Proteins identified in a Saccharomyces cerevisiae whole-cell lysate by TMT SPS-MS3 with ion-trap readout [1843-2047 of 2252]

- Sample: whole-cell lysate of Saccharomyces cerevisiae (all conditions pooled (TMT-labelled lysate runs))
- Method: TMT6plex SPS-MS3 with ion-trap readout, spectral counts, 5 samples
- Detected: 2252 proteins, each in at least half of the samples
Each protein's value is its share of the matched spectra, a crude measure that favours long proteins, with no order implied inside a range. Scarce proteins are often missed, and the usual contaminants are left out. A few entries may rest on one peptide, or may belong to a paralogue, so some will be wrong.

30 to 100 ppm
gene	protein_id
ADH5	P38113
AFG1	P32317
ANR2	P36090
ANT1	Q06497
ARP9	Q05123
ATG26	Q06321
ATG27	P46989
ATX1	P38636
AVL9	Q12500
BET2	P20133
BOL2	P53082
BOL3	P39724
BRX1	Q08235
BSP1	Q06604
BUD3	P25558
CAB1	Q04430
CAB5	Q03941
CDC21	P06785
CDC31	P06704
CDC36	P06100
CEG1	Q01159
CGI121	Q03705
CHS3	P29465
CIA1	Q05583
CLA4	P48562
COA6	Q3E846
COS9	P36034
COX14	P39103
COX2	P00410
CPP1	P38216
CSC1	Q06538
CSM1	P25651
CSN12	P47130
CSS1/HPF1	P40442
CTS1	P29029
CUE1	P38428
CYT1	P07143
DAL81	P21657
DBP7	P36120
DOM34	P33309
DYN1	P36022
EAF3	Q12432
ECM4	P36156
ELP6	Q04868
EMC3	P36039
ERG25	P53045
ERG29	P40207
ERG7	P38604
ERP5	P38819
ERV14	P53173
ERV2	Q12284
FKS3	Q04952
FOB1/YNL193W	O13329
FUN26	P31381
GAL11	P19659
GCN3	P14741
GEF1	P37020
GON7	P46984
GPI12	P23797
GPM3	Q12326
GSC2	P40989
GSY1	P23337
HAA1	Q12753
HBN1	Q96VH4
HCA4	P20448
HRD3	Q05787
HSF1	P10961
HUB1	Q6Q546
HXT1	P32465
IMP4	P53941
ISA2	Q12425
ITC1	P53125
JIP5	Q06214
KEI1	Q06346
KIN2	P13186
KRE5	P22023
KSP1	P38691
LDB17	Q12342
LDH1	P38139
LEM3	P42838
LOC1	P43586
LTP1	P40347
MAF1	P41910
MAK5	P38112
MCD4	P36051
MCY1	P53206
MDE1	P47095
MDR1	P53258
MGM1	P32266
MIX17	Q03667
MNL2	Q12205
MOB2	P43563
MPT5	P39016
MRE11	P32829
MRPL15	P36523
MRPL8	P22353
MRPS9	P38120
MSN4	P33749
MSS4	P38994
NAM8	Q00539
NMA1	Q06178
NMD2	P38798
NNR1	P40165
NOC4	Q06512
NOP15	P53927
NSA2	P40078
NUC1	P08466
NUP82	P40368
NYV1	Q12255
OSH2	Q12451
OTU2	P38747
PAM17	P36147
PBA1	Q05778
PDC5	P16467
PDP3	Q06188
PEX14	P53112
PIB1	Q06651
POF1	P25576
POM33	Q12164
PRP19	P32523
PSD1	P39006
PSK1	P31374
PTP1	P25044
PTR2	P32901
RAD27	P26793
RAV1	P47104
RFC3	P38629
RIO1	Q12196
RIO2	P40160
RNH202	Q05635
RPC82	P32349
RPL14B	P38754
RPP1A	P05318
RRP8	P38961
RRP9	Q06506
RSA4	P25382
RTT103	Q05543
SBE22	P38814
SCP1	Q08873
SDT1	P53078
SEC12	P11655
SEC8	P32855
SHR3	Q02774
SIF2	P38262
SIM1/SUN4	P40472
SKY1	Q03656
SMX3	P54999
SMY2	P32909
SNA4	Q07549
SNC2	P33328
SNU71	P53207
SPC2	Q04969
SPT7	P35177
SSK2	P53599
STE11	P23561
STE18	P18852
STF2	P16965
SYO1	Q07395
TAE1	P38340
TBF1	Q02457
TOM5	P80967
TOR1	P35169
TPT1	Q12272
TRM732	Q03496
TRS33	Q99394
TRX3	P25372
TRZ1	P36159
TSC3	Q3E790
TVP18	Q04767
TY1A-A/TY1A-DR4/TY1A-JR2/…	P0CX57
UBC4	P15731
UME6	P39001
UTP13	Q05946
UTP18	P40362
VID22	Q05934
VID30	P53076
VMA22	P38784
VPS35	P34110
VPS9	P54787
VSB1	P53273
XKS1	P42826
YAP1801	P38856
YAP3	P38749
YBR137W	P38276
YCL042W	P25572
YDL012C	Q12489
YDR248C	Q03786
YEH2	Q07950
YER079W	P40052
YGL108C	P53139
YGR117C	P53270
YHR097C	P38809
YJR096W	P47137
YKL091C	P33324
YLR225C	Q05948
YLR363W-A	Q3E747
YML108W	Q03759
YMR102C	Q03177
YMR187C	Q03236
YNL035C	P53962
YOL029C	Q08187
YOS1	Q3E834
YPR170W-B	P0C5R9
YPS1	P32329
ZNG1	P53729